Proteome changes with Torin1 in Tex264-knockout rat RCS chondrosarcoma cells

RCS rat chondrosarcoma cells lacking Tex264 were treated with Torin1 or left untreated. Tex264 is an ER-membrane protein that acts as a receptor for ER-phagy. Torin1 is an ATP-competitive inhibitor of mTOR that mimics starvation signalling and induces autophagy. Whole-cell proteomes were measured label-free.

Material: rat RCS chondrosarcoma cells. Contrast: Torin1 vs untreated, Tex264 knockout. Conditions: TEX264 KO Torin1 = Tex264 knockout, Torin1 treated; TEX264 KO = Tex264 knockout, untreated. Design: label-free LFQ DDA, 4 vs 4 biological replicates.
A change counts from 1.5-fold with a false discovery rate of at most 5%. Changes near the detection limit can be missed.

Of 3148 proteins tested, 47 were higher and 86 lower in “TEX264 KO Torin1” than in “TEX264 KO”.

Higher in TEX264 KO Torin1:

| Gene | Accession | Protein | Fold | Replicates agreeing |
| --- | --- | --- | --- | --- |
| Alg10b | O88788 | Dol-P-Glc:Glc(2)Man(9)GlcNAc(2)-PP-Dol alpha-1,2-glucosyltransferase | 2.3× | 4/4 |
| Irs1 | P35570 | Insulin receptor substrate 1 | 2.2× | 4/4 |
| Sun2 | D3ZTT7 | Sad1 and UNC84 domain containing 2 | 2.2× | 4/4 |
| Irak1 | B2RYH5 | Interleukin-1 receptor-associated kinase 1 | 2.1× | 4/4 |
| Ivd | P12007 | Isovaleryl-CoA dehydrogenase, mitochondrial | 2.1× | 4/4 |
| Nmnat3 | F7F588 | Nicotinamide-nucleotide adenylyltransferase | 2× | 3/3 |
| Trmt61a | Q6AY46 | tRNA (adenine(58)-N(1))-methyltransferase catalytic subunit TRMT61A | 2× | 4/4 |
| H1-0 | P43278 | Histone H1.0 | 1.9× | 4/4 |
| Mtg1 | E9PTB3 | Mitochondrial GTPase 1 | 1.9× | 3/3 |
| Timm17b | D4ACA5 | Translocase of inner mitochondrial membrane 17b | 1.8× | 3/3 |
| Mt-nd1 | P03889 | NADH-ubiquinone oxidoreductase chain 1 | 1.8× | 3/3 |
| Yap1 | Q2EJA0 | Transcriptional coactivator YAP1 | 1.8× | 3/3 |
| Capn6 | O88501 | Calpain-6 | 1.7× | 4/4 |
| Glmp | Q68FV6 | Glycosylated lysosomal membrane protein | 1.7× | 4/4 |
| Anp32b | Q9EST6 | Acidic leucine-rich nuclear phosphoprotein 32 family member B | 1.7× | 4/4 |
| Mcu | A0A0G2K059 | Calcium uniporter protein | 1.7× | 4/4 |
| Gar1 | Q6AYA1 | H/ACA ribonucleoprotein complex subunit 1 | 1.7× | 4/4 |
| Fuca2 | Q6AYS4 | Plasma alpha-L-fucosidase | 1.7× | 4/4 |
| Aspscr1 | A0A0G2JWF4 | ASPSCR1 tether for SLC2A4, UBX domain containing | 1.7× | 4/4 |
| Fbln1 | D3ZQ25 | Fibulin-1 | 1.7× | 4/4 |
| Mrps16 | D4A7X1 | Small ribosomal subunit protein bS16m | 1.6× | 4/4 |
| Mrps25 | Q4QR80 | Small ribosomal subunit protein mS25 | 1.6× | 4/4 |
| Bckdha | P11960 | 2-oxoisovalerate dehydrogenase subunit alpha, mitochondrial | 1.6× | 4/4 |
| Scarb2 | P27615 | Lysosome membrane protein 2 | 1.6× | 4/4 |
| Ripor2/Ftl1 | Q7TP54 | Rho family-interacting cell polarization regulator 2 | 1.6× | 4/4 |
| Cox4i2 | Q91Y94 | Cytochrome c oxidase subunit 4 isoform 2, mitochondrial | 1.6× | 4/4 |
| Samhd1 | D3Z898 | Deoxynucleoside triphosphate triphosphohydrolase SAMHD1 | 1.6× | 4/4 |
| Marcks | P30009 | Myristoylated alanine-rich C-kinase substrate | 1.6× | 4/4 |
| Cald1 | Q62736 | Non-muscle caldesmon | 1.6× | 4/4 |
| Stxbp3 | Q99PV2 | Syntaxin binding protein 3 | 1.6× | 4/4 |
| Gaa | Q6P7A9 | Lysosomal alpha-glucosidase | 1.6× | 4/4 |
| Naga | Q66H12 | Alpha-N-acetylgalactosaminidase | 1.6× | 4/4 |
| Dnajc5 | P60905 | DnaJ homolog subfamily C member 5 | 1.6× | 4/4 |
| Cmas | P69060 | N-acylneuraminate cytidylyltransferase | 1.5× | 4/4 |
| Cd9 | P40241 | CD9 antigen | 1.5× | 4/4 |
| Hint1 | P62959 | Adenosine 5'-monophosphoramidase HINT1 | 1.5× | 4/4 |
| Dcps | Q3B8P4 | m7GpppX diphosphatase | 1.5× | 4/4 |
| Mat2b | Q5U2R0 | Methionine adenosyltransferase 2 subunit beta | 1.5× | 4/4 |
| Bles03 | Q566Q8 | UPF0696 protein C11orf68 homolog | 1.5× | 4/4 |
| Lsm4 | D4A2C6 |  | 1.5× | 4/4 |
| Actn1 | Q9Z1P2 | Alpha-actinin-1 | 1.5× | 4/4 |
| Yy2 | P0C6P6 | Transcription factor YY2 | 1.5× | 2/2 |
| Ndufs6 | P52504 | NADH dehydrogenase [ubiquinone] iron-sulfur protein 6, mitochondrial | 1.5× | 4/4 |
| Ndufs5 | B5DEL8 | NADH dehydrogenase [ubiquinone] iron-sulfur protein 5 | 1.5× | 4/4 |
| Cycs | P62898 | Cytochrome c, somatic | 1.5× | 4/4 |
| Akr1b1 | P07943 | Aldo-keto reductase family 1 member B1 | 1.5× | 4/4 |
| Stag1 | D4A3Q2 | Cohesin subunit SA | 1.5× | 4/4 |

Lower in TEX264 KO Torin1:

| Gene | Accession | Protein | Fold | Replicates agreeing |
| --- | --- | --- | --- | --- |
| Rrm2 | Q4KLN6 | Ribonucleoside-diphosphate reductase subunit M2 | 4× | 4/4 |
| Gnpat | Q9ES71 | Dihydroxyacetone phosphate acyltransferase | 3.5× | 4/4 |
| Far1 | Q66H50 | Fatty acyl-CoA reductase 1 | 2.7× | 4/4 |
| Mkln1 | Q99PV3 | Muskelin | 2.5× | 3/3 |
| Mapre2 | Q3B8Q0 | Microtubule-associated protein RP/EB family member 2 | 2.5× | 4/4 |
| Banf1 | Q9R1T1 | Barrier-to-autointegration factor | 2.5× | 4/4 |
| Pin1 | B0BNL2 | Peptidyl-prolyl cis-trans isomerase | 2.4× | 4/4 |
| Acox1 | P07872 | Peroxisomal acyl-coenzyme A oxidase 1 | 2.3× | 4/4 |
| Glo1 | Q6P7Q4 | Lactoylglutathione lyase | 2.3× | 4/4 |
| H2ac18 | P0CC09 | Histone H2A type 2-A | 2.3× | 4/4 |
| Fry | A0A096MKB4 | FRY microtubule binding protein | 2.3× | 4/4 |
| Alad | P06214 | Delta-aminolevulinic acid dehydratase | 2.2× | 4/4 |
| H2afx | D3ZXP3 | Histone H2A | 2.1× | 4/4 |
| Mgp | P08494 | Matrix Gla protein | 2.1× | 4/4 |
| Uck2 | Q9QYG8 | Uridine-cytidine kinase 2 | 2.1× | 4/4 |
| Acaa1a/Acaa1b | P21775 | 3-ketoacyl-CoA thiolase A, peroxisomal | 2× | 4/4 |
| H2az1 | P0C0S7 | Histone H2A.Z | 2× | 4/4 |
| Agps | F1M9Q8 | Alkylglycerone-phosphate synthase | 2× | 2/2 |
| Pgam1 | P25113 | Phosphoglycerate mutase 1 | 2× | 4/4 |
| Chm | P37727 | Rab proteins geranylgeranyltransferase component A 1 | 1.9× | 4/4 |
| Ankrd52 | D4ACT4 | Ankyrin repeat domain 52 | 1.9× | 2/2 |
| Sod1 | P07632 | Superoxide dismutase [Cu-Zn] | 1.9× | 4/4 |
| Txndc9 | Q8K581 | Thioredoxin domain-containing protein 9 | 1.9× | 4/4 |
| Nsa2 | Q9QYU7 | Ribosome biogenesis protein NSA2 homolog | 1.8× | 3/3 |
| Btf3 | Q5U3Y8 | Transcription factor BTF3 | 1.8× | 4/4 |
| Edf1 | P69736 | Endothelial differentiation-related factor 1 | 1.8× | 4/4 |
| Myh9 | Q62812 | Myosin-9 | 1.8× | 4/4 |
| Col2a1 | P05539 | Collagen alpha-1(II) chain | 1.8× | 4/4 |
| Dnaja1 | P63036 | DnaJ homolog subfamily A member 1 | 1.8× | 4/4 |
| Casp3 | P55213 | Caspase-3 | 1.8× | 4/4 |
| Pxylp1 | Q66H78 | 2-phosphoxylose phosphatase 1 | 1.8× | 3/3 |
| Idi1 | O35760 | Isopentenyl-diphosphate Delta-isomerase 1 | 1.8× | 4/4 |
| Tyms | P45352 | Thymidylate synthase | 1.8× | 4/4 |
| Cavin1 | P85125 | Caveolae-associated protein 1 | 1.8× | 4/4 |
| Fam180a | D3Z9K6 | Family with sequence similarity 180, member A | 1.8× | 4/4 |
| Hgh1 | Q6AY79 | Protein HGH1 homolog | 1.7× | 4/4 |
| Csde1 | P18395 | Cold shock domain-containing protein E1 | 1.7× | 4/4 |
| Caprin1 | Q5M9G3 | Caprin-1 | 1.7× | 4/4 |
| LOC683884 | D3ZF13 | Acyl carrier protein | 1.7× | 4/4 |
| Pfdn5 | B5DFN4 | Prefoldin subunit 5 | 1.7× | 4/4 |
| Hsd17b4 | P97852 | Peroxisomal multifunctional enzyme type 2 | 1.7× | 4/4 |
| Zwilch | D3ZG58 | Protein zwilch | 1.7× | 4/4 |
| Clptm1 | B2RYF6 |  | 1.7× | 4/4 |
| Kpna2 | Q6P6T9 | Importin subunit alpha | 1.7× | 4/4 |
| Ddx49 | E9PTF0 | Probable ATP-dependent RNA helicase DDX49 | 1.7× | 4/4 |
| Morf4l1 | Q6AYU1 | Mortality factor 4-like protein 1 | 1.7× | 4/4 |
| Lonp2 | Q3MIB4 | Lon protease homolog 2, peroxisomal | 1.7× | 4/4 |
| Ssrp1 | Q04931 | FACT complex subunit SSRP1 | 1.7× | 4/4 |
| Sumf1 | D4A7I8 | Formylglycine-generating enzyme | 1.7× | 4/4 |
| Slc35e1 | P0C6B1 | Solute carrier family 35 member E1 | 1.7× | 4/4 |
| Uhrf1 | Q7TPK1 | E3 ubiquitin-protein ligase UHRF1 | 1.7× | 4/4 |
| Tk1 | M0RCX2 | Thymidine kinase | 1.6× | 4/4 |
| Rps23 | P62268 | Small ribosomal subunit protein uS12 | 1.6× | 4/4 |
| Gid8 | Q6YDN8 |  | 1.6× | 3/3 |
| Fkbp1a | Q62658 | Peptidyl-prolyl cis-trans isomerase FKBP1A | 1.6× | 4/4 |
| Psme1 | Q63797 | Proteasome activator complex subunit 1 | 1.6× | 4/4 |
| Mycbp | D4A7F2 |  | 1.6× | 4/4 |
| Plpbp | D3ZCA0 | Pyridoxal phosphate homeostasis protein | 1.6× | 4/4 |
| Ddt | P80254 | D-dopachrome decarboxylase | 1.6× | 2/2 |
| Klhl13 | F1LM44 | Kelch-like family member 13 | 1.6× | 4/4 |
| Rrm1 | Q5U2Q5 | Ribonucleoside-diphosphate reductase | 1.6× | 4/4 |
| Wdhd1 | D3ZN63 | WD repeat and HMG-box DNA-binding protein 1 | 1.6× | 4/4 |
| Mat2a | P18298 | S-adenosylmethionine synthase isoform type-2 | 1.6× | 4/4 |
| Nsmce2 | Q4V8A0 | E3 SUMO-protein ligase NSE2 | 1.6× | 4/4 |
| Cdk4 | P35426 | Cyclin-dependent kinase 4 | 1.6× | 4/4 |
| Usp19 | Q6J1Y9 | Ubiquitin carboxyl-terminal hydrolase 19 | 1.6× | 4/4 |
| Ssna1 | B2RZ20 | SS nuclear autoantigen 1 | 1.6× | 4/4 |
| Timm13 | P62076 | Mitochondrial import inner membrane translocase subunit Tim13 | 1.6× | 4/4 |
| Wbp2 | Q8R478 | WW domain-binding protein 2 | 1.6× | 4/4 |
| Ckap2 | D3ZPD0 | Cytoskeleton associated protein 2 | 1.5× | 4/4 |
| Abcf2 | A0A096MIV5 | ATP binding cassette subfamily F member 2 | 1.5× | 4/4 |
| Heatr3 | D3ZV81 | HEAT repeat-containing protein 3 | 1.5× | 4/4 |
| Inf2 | E9PT22 | Inverted formin-2 | 1.5× | 4/4 |
| Atp6v1e1 | Q6PCU2 | V-type proton ATPase subunit E 1 | 1.5× | 4/4 |
| Cct2 | Q5XIM9 | T-complex protein 1 subunit beta | 1.5× | 4/4 |
| Phldb1 | D3ZNS1 | Pleckstrin homology-like domain, family B, member 1 | 1.5× | 4/4 |
| Nat9 | B0BN73 |  | 1.5× | 4/4 |
| Ckap5 | F1M949 | Cytoskeleton-associated protein 5 | 1.5× | 4/4 |
| Hspbp1 | Q6IMX7 | Hsp70-binding protein 1 | 1.5× | 3/3 |
| Sar1a | Q6AY18 | small monomeric GTPase | 1.5× | 4/4 |
| Dut | P70583 | Deoxyuridine 5'-triphosphate nucleotidohydrolase | 1.5× | 4/4 |
| Ppp2ca | P63331 | Serine/threonine-protein phosphatase 2A catalytic subunit alpha isoform | 1.5× | 4/4 |
| Palld | P0C5E3 | Palladin | 1.5× | 2/2 |
| Bag3 | Q5U2U8 |  | 1.5× | 4/4 |
| Hapln4 | D3Z9H2 | Hyaluronan and proteoglycan link protein 4 | 1.5× | 3/3 |
| Aprt | P36972 | Adenine phosphoribosyltransferase | 1.5× | 4/4 |

As in other backgrounds, Torin1 lowers Rrm2, Uck2 and peroxisomal enzymes such as Gnpat, Far1, Acox1, Agps and Acaa1. It raises Irs1, consistent with relief of mTORC1–S6K feedback. Several histone H2A variants also decrease.